## Pseudomonas putida 3-oxoacyl-(Acyl-carrier-protein) reductase (PP_0581) [Q88QB3]

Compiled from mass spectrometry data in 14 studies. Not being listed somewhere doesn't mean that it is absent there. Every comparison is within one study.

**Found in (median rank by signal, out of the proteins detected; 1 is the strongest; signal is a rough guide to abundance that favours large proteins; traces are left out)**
- cultured cells — no. 670 of 2000 (14 studies, middle half 490 to 1100)

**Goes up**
- Pseudomonas putida KT2440 wild-type strain cultures; acetate vs glucose as carbon source: 15x (n=3)
- Pseudomonas putida KT2440 wild-type strain cultures; glucose with acetate vs glucose alone: 4.1x (n=3)
- Pseudomonas putida KT2440 wild-type cells carrying plasmid pTE518; 1 g/L isoprenol vs glucose: 1.5x (n=2)
- Pseudomonas putida KT2440 engineered strain 2595; 24 h vs 8 h in deepwell plates: 1.7x (n=3)
- Pseudomonas putida KT2440 engineered strain 2595; 48 h vs 8 h in deepwell plates: 1.9x (n=3)

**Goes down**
- engineered Pseudomonas putida KT2440 strain grown in M9 minimal medium; p-coumarate added to D-alanine and L-malate vs D-alanine and L-malate alone: 1.7x (n=3)
- Pseudomonas putida KT2440 strain HGL0640 cultured in M9 glucose medium; isoprenol vs no isoprenol: 1.9x (n=3)
- Pseudomonas putida KT2440 cultures; CRISPRi of PP_0226, PP_2339, PP_3365 vs control strain: 6.3x (n=3)
- Pseudomonas putida KT2440 CRISPRi strains engineered for isoprenol production; CRISPRi PP_0368+PP_0812+PP_4189 vs control strain: 3.2x (n=3)
- genome-reduced Pseudomonas putida KT2440 SEM1.4 cells grown on acetate minimal medium; acetate-evolved clone vs parental strain, both grown in 100 mM acetate: 5.5x (n=4)
- genome-reduced Pseudomonas putida KT2440 SEM1.4 cells grown on acetate minimal medium; gacA E197K and fabB L77P double mutant vs parental strain, both grown in 100 mM acetate: 4x (n=4)